== PF3D7_1139200, VPS9 domain-containing protein, putative in Plasmodium falciparum [Q8IHX3] ==

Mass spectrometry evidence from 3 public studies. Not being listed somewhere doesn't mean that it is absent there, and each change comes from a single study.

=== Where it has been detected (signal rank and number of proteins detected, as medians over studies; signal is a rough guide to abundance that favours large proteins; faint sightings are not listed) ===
  gametocytes — rank 1700 of 4300 (1 study)
  cultured cells — rank 2200 of 3800 (2 studies)
  asexual blood stage (Plasmodium falciparum with Homo sapiens) — rank 3800 of 5900 (1 study)